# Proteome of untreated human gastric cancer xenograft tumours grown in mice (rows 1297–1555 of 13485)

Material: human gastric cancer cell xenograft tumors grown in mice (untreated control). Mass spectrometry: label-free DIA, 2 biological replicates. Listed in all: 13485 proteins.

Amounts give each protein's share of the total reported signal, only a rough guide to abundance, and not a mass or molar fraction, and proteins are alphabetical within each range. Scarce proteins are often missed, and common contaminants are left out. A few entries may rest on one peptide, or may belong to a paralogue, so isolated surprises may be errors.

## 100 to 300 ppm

| gene | name | matched species |
| --- | --- | --- |
| ACO2 | Aconitate hydratase, mitochondrial | Homo sapiens |
| ADI1 | Acireductone dioxygenase | Homo sapiens |
| AIFM2 | Ferroptosis suppressor protein 1 | Homo sapiens |
| AIP | AH receptor-interacting protein | Homo sapiens |
| AK4 | Adenylate kinase 4, mitochondrial | Homo sapiens |
| Akr1b1 | Aldo-keto reductase family 1 member B1 | Mus musculus |
| AKR7A2 | Aflatoxin B1 aldehyde reductase member 2 | Homo sapiens |
| AKT1S1 | Proline-rich AKT1 substrate 1 | Homo sapiens |
| AP4E1 | AP-4 complex subunit epsilon-1 | Homo sapiens |
| APOBEC3B | DNA dC->dU-editing enzyme APOBEC-3B | Homo sapiens |
| Aqp1 | Aquaporin-1 | Mus musculus |
| ARHGEF1 | Rho guanine nucleotide exchange factor 1 | Homo sapiens |
| Arpc1b | Actin-related protein 2/3 complex subunit 1B | Mus musculus |
| Arpc3 | Actin-related protein 2/3 complex subunit 3 | Mus musculus |
| ARRB1 | Beta-arrestin-1 | Homo sapiens |
| Atp5f1a | ATP synthase F(1) complex subunit alpha, mitochondrial | Mus musculus |
| ATP5ME | ATP synthase F(0) complex subunit e, mitochondrial | Homo sapiens |
| AURKB | Aurora kinase B | Homo sapiens |
| B2M | Beta-2-microglobulin | Homo sapiens |
| BAG3 | BAG family molecular chaperone regulator 3 | Homo sapiens |
| BAIAP2L1 | BAR/IMD domain-containing adapter protein 2-like 1 | Homo sapiens |
| BCLAF1 | Bcl-2-associated transcription factor 1 | Homo sapiens |
| Bin2 | Bridging integrator 2 | Mus musculus |
| Blmh | Bleomycin hydrolase | Mus musculus |
| BOLA2 | BolA-like protein 2 | Homo sapiens |
| BPNT2 | Golgi-resident adenosine 3',5'-bisphosphate 3'-phosphatase | Homo sapiens |
| BRIX1 | Ribosome biogenesis protein BRX1 homolog | Homo sapiens |
| C1qb | Complement C1q subcomponent subunit B | Mus musculus |
| Catsperb | Cation channel sperm-associated auxiliary subunit beta | Mus musculus |
| CCDC47 | PAT complex subunit CCDC47 | Homo sapiens |
| CDK5RAP3 | CDK5 regulatory subunit-associated protein 3 | Homo sapiens |
| CEP250 | Centrosome-associated protein CEP250 | Homo sapiens |
| CHCHD3 | MICOS complex subunit MIC19 | Homo sapiens |
| CHD4 | Chromodomain-helicase-DNA-binding protein 4 | Homo sapiens |
| CISD2 | CDGSH iron-sulfur domain-containing protein 2 | Homo sapiens |
| Ckm | Creatine kinase M-type | Mus musculus |
| CLPX | ATP-dependent clpX-like chaperone, mitochondrial | Homo sapiens |
| CNPY2 | Protein canopy homolog 2 | Homo sapiens |
| COL6A3 | Collagen alpha-3(VI) chain | Homo sapiens |
| COMT | Catechol O-methyltransferase | Homo sapiens |
| COPS6 | COP9 signalosome complex subunit 6 | Homo sapiens |
| Cops8 | COP9 signalosome complex subunit 8 | Mus musculus |
| CORO1B | Coronin-1B | Homo sapiens |
| COX7A2 | Cytochrome c oxidase subunit 7A2, mitochondrial | Homo sapiens |
| CTSC | Dipeptidyl peptidase 1 | Homo sapiens |
| CUTA | Protein CutA | Homo sapiens |
| Cyb5a | Cytochrome b5 | Mus musculus |
| CYB5B | Cytochrome b5 type B | Homo sapiens |
| DAB2IP | Disabled homolog 2-interacting protein | Homo sapiens |
| DCAF1 | DDB1- and CUL4-associated factor 1 | Homo sapiens |
| DDX6 | Probable ATP-dependent RNA helicase DDX6 | Homo sapiens |
| DENR | Density-regulated protein | Homo sapiens |
| DHRS7 | Dehydrogenase/reductase SDR family member 7 | Homo sapiens |
| DKC1 | H/ACA ribonucleoprotein complex subunit DKC1 | Homo sapiens |
| DNAJB1 | DnaJ homolog subfamily B member 1 | Homo sapiens |
| DNAJC8 | DnaJ homolog subfamily C member 8 | Homo sapiens |
| DRAP1 | Dr1-associated corepressor | Homo sapiens |
| DYNC1LI2 | Cytoplasmic dynein 1 light intermediate chain 2 | Homo sapiens |
| EEA1 | Early endosome antigen 1 | Homo sapiens |
| EIF3J | Eukaryotic translation initiation factor 3 subunit J | Homo sapiens |
| EMC1 | ER membrane protein complex subunit 1 | Homo sapiens |
| ENPP1 | Ectonucleotide pyrophosphatase/phosphodiesterase family member 1 | Homo sapiens |
| Epb42 | Protein 4.2 | Mus musculus |
| ERAP2 | Endoplasmic reticulum aminopeptidase 2 | Homo sapiens |
| ERGIC1 | Endoplasmic reticulum-Golgi intermediate compartment protein 1 | Homo sapiens |
| Fabp5 | Fatty acid-binding protein 5 | Mus musculus |
| FAM120A | Constitutive coactivator of PPAR-gamma-like protein 1 | Homo sapiens |
| Fbn1 | Fibrillin-1 | Mus musculus |
| Fcgr2 | Low affinity immunoglobulin gamma Fc region receptor II | Mus musculus |
| FXN | Frataxin, mitochondrial | Homo sapiens |
| GDPD1 | Lysophospholipase D GDPD1 | Homo sapiens |
| GEMIN5 | Gem-associated protein 5 | Homo sapiens |
| GGH | Gamma-glutamyl hydrolase | Homo sapiens |
| GNPNAT1 | Glucosamine 6-phosphate N-acetyltransferase | Homo sapiens |
| Gpi | Glucose-6-phosphate isomerase | Mus musculus |
| GPS1 | COP9 signalosome complex subunit 1 | Homo sapiens |
| GPX1 | Glutathione peroxidase 1 | Homo sapiens |
| GRPEL1 | GrpE protein homolog 1, mitochondrial | Homo sapiens |
| GSDMD | Gasdermin-D | Homo sapiens |
| GSDME | Gasdermin-E | Homo sapiens |
| GSTK1 | Glutathione S-transferase kappa 1 | Homo sapiens |
| GSTM3 | Glutathione S-transferase Mu 3 | Homo sapiens |
| GUSB | Beta-glucuronidase | Homo sapiens |
| GYG1 | Glycogenin-1 | Homo sapiens |
| H1-1 | Histone H1.1 | Mus musculus |
| HADH | Hydroxyacyl-coenzyme A dehydrogenase, mitochondrial | Homo sapiens |
| HDGFL2 | Hepatoma-derived growth factor-related protein 2 | Homo sapiens |
| HECTD1 | E3 ubiquitin-protein ligase HECTD1 | Homo sapiens |
| HERC4 | Probable E3 ubiquitin-protein ligase HERC4 | Homo sapiens |
| HLA-H | Putative HLA class I histocompatibility antigen, alpha chain H | Homo sapiens |
| HMOX1 | Heme oxygenase 1 | Homo sapiens |
| HPCAL1 | Hippocalcin-like protein 1 | Homo sapiens |
| HS2ST1 | Heparan sulfate 2-O-sulfotransferase 1 | Homo sapiens |
| HSD17B4 | Peroxisomal multifunctional enzyme type 2 | Homo sapiens |
| Hsp90b1 | Endoplasmin | Mus musculus |
| HTT | Huntingtin | Homo sapiens |
| IFI16 | Gamma-interferon-inducible protein 16 | Homo sapiens |
| IFIT5 | Interferon-induced protein with tetratricopeptide repeats 5 | Homo sapiens |
| Inpp5d | Phosphatidylinositol 3,4,5-trisphosphate 5-phosphatase 1 | Mus musculus |
| Irgm1 | Immunity-related GTPase family M protein 1 | Mus musculus |
| Itpk1 | Inositol-tetrakisphosphate 1-kinase | Mus musculus |
| ITPR3 | Inositol 1,4,5-trisphosphate-gated calcium channel ITPR3 | Homo sapiens |
| KIRREL1 | Kin of IRRE-like protein 1 | Homo sapiens |
| KPNA4 | Importin subunit alpha-3 | Homo sapiens |
| KPNA6 | Importin subunit alpha-7 | Homo sapiens |
| KRAS | GTPase KRas | Homo sapiens |
| LACTB2 | Endoribonuclease LACTB2 | Homo sapiens |
| LAMP1 | Lysosome-associated membrane glycoprotein 1 | Homo sapiens |
| Lgals9 | Galectin-9 | Mus musculus |
| LMO7 | LIM domain only protein 7 | Homo sapiens |
| LRBA | Lipopolysaccharide-responsive and beige-like anchor protein | Homo sapiens |
| Macrod1 | ADP-ribose glycohydrolase MACROD1 | Mus musculus |
| MAGT1 | Dolichyl-diphosphooligosaccharide--protein glycosyltransferase subunit MAGT1 | Homo sapiens |
| MAN1B1 | Endoplasmic reticulum mannosyl-oligosaccharide 1,2-alpha-mannosidase | Homo sapiens |
| Map2k1 | Dual specificity mitogen-activated protein kinase kinase 1 | Mus musculus |
| MAP4K4 | Mitogen-activated protein kinase kinase kinase kinase 4 | Homo sapiens |
| MARS1 | Methionine--tRNA ligase, cytoplasmic | Homo sapiens |
| MCM3 | DNA replication licensing factor MCM3 | Homo sapiens |
| MCM4 | DNA replication licensing factor MCM4 | Homo sapiens |
| MCM6 | DNA replication licensing factor MCM6 | Homo sapiens |
| MKI67 | Proliferation marker protein Ki-67 | Homo sapiens |
| MPZ | Myelin protein P0 | Homo sapiens |
| MRPS16 | Small ribosomal subunit protein bS16m | Homo sapiens |
| MRPS2 | Small ribosomal subunit protein uS2m | Homo sapiens |
| Msn | Moesin | Mus musculus |
| MTA2 | Metastasis-associated protein MTA2 | Homo sapiens |
| MTPN | Myotrophin | Homo sapiens |
| MYO6 | Unconventional myosin-VI | Homo sapiens |
| NAA10 | N-alpha-acetyltransferase 10 | Homo sapiens |
| Naa50 | N-alpha-acetyltransferase 50 | Mus musculus |
| NCAPD2 | Condensin complex subunit 1 | Homo sapiens |
| Ncl | Nucleolin | Mus musculus |
| NCOR2 | Nuclear receptor corepressor 2 | Homo sapiens |
| NDUFB10 | NADH dehydrogenase [ubiquinone] 1 beta subcomplex subunit 10 | Homo sapiens |
| Ndufs4 | NADH dehydrogenase [ubiquinone] iron-sulfur protein 4, mitochondrial | Mus musculus |
| NNT | NAD(P) transhydrogenase, mitochondrial | Homo sapiens |
| NPC2 | NPC intracellular cholesterol transporter 2 | Homo sapiens |
| NSDHL | Sterol-4-alpha-carboxylate 3-dehydrogenase, decarboxylating | Homo sapiens |
| NSFL1C | NSFL1 cofactor p47 | Homo sapiens |
| NSUN5 | 28S rRNA (cytosine-C(5))-methyltransferase | Homo sapiens |
| NUDT5 | ADP-sugar pyrophosphatase | Homo sapiens |
| NUP155 | Nuclear pore complex protein Nup155 | Homo sapiens |
| NUP214 | Nuclear pore complex protein Nup214 | Homo sapiens |
| OAT | Ornithine aminotransferase, mitochondrial | Homo sapiens |
| OGDH | 2-oxoglutarate dehydrogenase complex component E1 | Homo sapiens |
| OPA3 | Optic atrophy 3 protein | Homo sapiens |
| P4hb | Protein disulfide-isomerase | Mus musculus |
| PAICS | Bifunctional phosphoribosylaminoimidazole carboxylase/phosphoribosylaminoimidazole succinocarboxamide synthetase | Homo sapiens |
| PBDC1 | Protein PBDC1 | Homo sapiens |
| PCNP | PEST proteolytic signal-containing nuclear protein | Homo sapiens |
| PDCD1LG2 | Programmed cell death 1 ligand 2 | Homo sapiens |
| PDCD5 | Programmed cell death protein 5 | Homo sapiens |
| Pdia4 | Protein disulfide-isomerase A4 | Mus musculus |
| Pdia6 | Protein disulfide-isomerase A6 | Mus musculus |
| PDPR | Pyruvate dehydrogenase phosphatase regulatory subunit, mitochondrial | Homo sapiens |
| PEA15 | Astrocytic phosphoprotein PEA-15 | Homo sapiens |
| PGM3 | Phosphoacetylglucosamine mutase | Homo sapiens |
| Pgrmc2 | Membrane-associated progesterone receptor component 2 | Mus musculus |
| PHPT1 | 14 kDa phosphohistidine phosphatase | Homo sapiens |
| Picalm | Phosphatidylinositol-binding clathrin assembly protein | Mus musculus |
| PIN1 | Peptidyl-prolyl cis-trans isomerase NIMA-interacting 1 | Homo sapiens |
| Pla2g4a | Cytosolic phospholipase A2 | Mus musculus |
| PM20D2 | Xaa-Arg dipeptidase | Homo sapiens |
| POLD1 | DNA polymerase delta catalytic subunit | Homo sapiens |
| PON2 | Serum paraoxonase/arylesterase 2 | Homo sapiens |
| POTEKP | Putative beta-actin-like protein 3 | Homo sapiens |
| Ppif | Peptidyl-prolyl cis-trans isomerase F, mitochondrial | Mus musculus |
| PPME1 | Protein phosphatase methylesterase 1 | Homo sapiens |
| PPP1CC | Serine/threonine-protein phosphatase PP1-gamma catalytic subunit | Homo sapiens |
| PPP2R5D | Serine/threonine-protein phosphatase 2A 56 kDa regulatory subunit delta isoform | Homo sapiens |
| Pqbp1 | Polyglutamine-binding protein 1 | Mus musculus |
| Praf2 | PRA1 family protein 2 | Mus musculus |
| PRKACA | cAMP-dependent protein kinase catalytic subunit alpha | Homo sapiens |
| PRKCI | Protein kinase C iota type | Homo sapiens |
| PRMT5 | Protein arginine N-methyltransferase 5 | Homo sapiens |
| PSMB8 | Proteasome subunit beta type-8 | Homo sapiens |
| Psmd8 | 26S proteasome non-ATPase regulatory subunit 8 | Mus musculus |
| PSMD9 | 26S proteasome non-ATPase regulatory subunit 9 | Homo sapiens |
| PTRH2 | Peptidyl-tRNA hydrolase 2, mitochondrial | Homo sapiens |
| PYCR3 | Pyrroline-5-carboxylate reductase 3 | Homo sapiens |
| PYGL | Glycogen phosphorylase, liver form | Homo sapiens |
| Rab18 | Ras-related protein Rab-18 | Mus musculus |
| RAB28 | Ras-related protein Rab-28 | Homo sapiens |
| Rab32 | Ras-related protein Rab-32 | Mus musculus |
| RALA | Ras-related protein Ral-A | Homo sapiens |
| RBM25 | RNA-binding protein 25 | Homo sapiens |
| RDX | Radixin | Homo sapiens |
| RIPOR1 | Rho family-interacting cell polarization regulator 1 | Homo sapiens |
| RPF2 | Ribosome production factor 2 homolog | Homo sapiens |
| RPL10A | Large ribosomal subunit protein uL1 | Homo sapiens |
| Rpl21 | Large ribosomal subunit protein eL21 | Mus musculus |
| Rpl29 | Large ribosomal subunit protein eL29 | Mus musculus |
| RPLP1 | Large ribosomal subunit protein P1 | Homo sapiens |
| SARNP | SAP domain-containing ribonucleoprotein | Homo sapiens |
| SBNO1 | Protein strawberry notch homolog 1 | Homo sapiens |
| SCFD1 | Sec1 family domain-containing protein 1 | Homo sapiens |
| SDF2 | Stromal cell-derived factor 2 | Homo sapiens |
| SDHB | Succinate dehydrogenase [ubiquinone] iron-sulfur subunit, mitochondrial | Homo sapiens |
| SEC24C | Protein transport protein Sec24C | Homo sapiens |
| SEMA4B | Semaphorin-4B | Homo sapiens |
| SF1 | Splicing factor 1 | Homo sapiens |
| SF3A1 | Splicing factor 3A subunit 1 | Homo sapiens |
| SF3A3 | Splicing factor 3A subunit 3 | Homo sapiens |
| SF3B2 | Splicing factor 3B subunit 2 | Homo sapiens |
| SGTA | Small glutamine-rich tetratricopeptide repeat-containing protein alpha | Homo sapiens |
| SLC20A1 | Sodium-dependent phosphate transporter 1 | Homo sapiens |
| SLC25A24 | Mitochondrial adenyl nucleotide antiporter SLC25A24 | Homo sapiens |
| SLC25A32 | Solute carrier family 25 member 32 | Homo sapiens |
| SLC4A2 | Anion exchange protein 2 | Homo sapiens |
| SLC7A1 | High affinity cationic amino acid transporter 1 | Homo sapiens |
| SMS | Spermine synthase | Homo sapiens |
| SNRNP200 | U5 small nuclear ribonucleoprotein 200 kDa helicase | Homo sapiens |
| SNX6 | Sorting nexin-6 | Homo sapiens |
| SPR | Sepiapterin reductase | Homo sapiens |
| SRPK2 | SRSF protein kinase 2 | Homo sapiens |
| SRPRB | Signal recognition particle receptor subunit beta | Homo sapiens |
| SRSF4 | Serine/arginine-rich splicing factor 4 | Homo sapiens |
| SRSF6 | Serine/arginine-rich splicing factor 6 | Homo sapiens |
| STAU1 | Double-stranded RNA-binding protein Staufen homolog 1 | Homo sapiens |
| STT3B | Dolichyl-diphosphooligosaccharide--protein glycosyltransferase subunit STT3B | Homo sapiens |
| STX5 | Syntaxin-5 | Homo sapiens |
| Stx7 | Syntaxin-7 | Mus musculus |
| TBCD | Tubulin-specific chaperone D | Homo sapiens |
| TEP1 | Telomerase protein component 1 | Homo sapiens |
| Thy1 | Thy-1 membrane glycoprotein | Mus musculus |
| TICAM2 | TIR domain-containing adapter molecule 2 | Homo sapiens |
| Tkt | Transketolase | Mus musculus |
| TM9SF2 | Transmembrane 9 superfamily member 2 | Homo sapiens |
| TM9SF3 | Transmembrane 9 superfamily member 3 | Homo sapiens |
| TMEM263 | Transmembrane protein 263 | Homo sapiens |
| TMOD3 | Tropomodulin-3 | Homo sapiens |
| TMX3 | Protein disulfide-isomerase TMX3 | Homo sapiens |
| TNFAIP2 | Tumor necrosis factor alpha-induced protein 2 | Homo sapiens |
| Tnnc2 | Troponin C, skeletal muscle | Mus musculus |
| TNS1 | Tensin-1 | Homo sapiens |
| Tpi1 | Triosephosphate isomerase | Mus musculus |
| TPP1 | Tripeptidyl-peptidase 1 | Homo sapiens |
| TTC9C | Tetratricopeptide repeat protein 9C | Homo sapiens |
| U2SURP | U2 snRNP-associated SURP motif-containing protein | Homo sapiens |
| UBE2C | Ubiquitin-conjugating enzyme E2 C | Homo sapiens |
| Ube2v1 | Ubiquitin-conjugating enzyme E2 variant 1 | Mus musculus |
| UBQLN2 | Ubiquilin-2 | Homo sapiens |
| Uqcr10 | Cytochrome b-c1 complex subunit 9 | Mus musculus |
| UQCRB | Cytochrome b-c1 complex subunit 7 | Homo sapiens |
| UQCRH | Cytochrome b-c1 complex subunit 6, mitochondrial | Homo sapiens |
| UROD | Uroporphyrinogen decarboxylase | Homo sapiens |
| UTP18 | U3 small nucleolar RNA-associated protein 18 homolog | Homo sapiens |
| UVRAG | UV radiation resistance-associated gene protein | Homo sapiens |
| Vcam1 | Vascular cell adhesion protein 1 | Mus musculus |
| Vdac2 | Non-selective voltage-gated ion channel VDAC2 | Mus musculus |
| VPS4B | Vacuolar protein sorting-associated protein 4B | Homo sapiens |
| VPS53 | Vacuolar protein sorting-associated protein 53 homolog | Homo sapiens |
| WDR46 | WD repeat-containing protein 46 | Homo sapiens |
| YBX3 | Y-box-binding protein 3 | Homo sapiens |
| Ywhah | 14-3-3 protein eta | Mus musculus |
| Zbp1 | Z-DNA-binding protein 1 | Mus musculus |
| ZEB1 | Zinc finger E-box-binding homeobox 1 | Homo sapiens |
| Znf207 | BUB3-interacting and GLEBS motif-containing protein ZNF207 | Mus musculus |
| ZYX | Zyxin | Homo sapiens |